## 2-Hydroxypentanoic acid

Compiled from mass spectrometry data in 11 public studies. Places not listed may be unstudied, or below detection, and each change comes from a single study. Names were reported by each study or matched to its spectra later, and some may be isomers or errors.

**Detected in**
blood plasma (Mus musculus) — 2 studies
feces (Mus musculus) — 2 studies
cecal contents (Mus musculus) — 2 studies
feces (Mus musculus with Bacteroides acidifaciens) — 1 study
feces (Mus musculus with Clostridia) — 1 study
feces (Mus musculus with Escherichia coli) — 1 study
cecum (Mus musculus) — 1 study
blood serum (Mus musculus) — 1 study
cecum (Mus musculus with microbial community) — 1 study
gastrocnemius muscle (Mus musculus) — 1 study
3T3-L1 cells (Mus musculus) — 1 study
gut (microbial community with Mus musculus) — 1 study
feces (microbial community with Homo sapiens) — 1 study

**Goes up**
fiber-rich diet vs fiber-free diet [cecal contents of specific-pathogen-free female BALB/c mice]: 1.7x (n=4)
fiber-rich vs fiber-free diet, both colonized with 14SM [cecal contents of BALB/c mice colonized with a 14-member synthetic human gut microbiota]: 2.4x (n=4)
SM14 (with Akkermansia muciniphila) vs SM13 (without), both with EAE [gut samples of gnotobiotic C57BL/6 mice]: quantified only in SM14 EAE (n=4)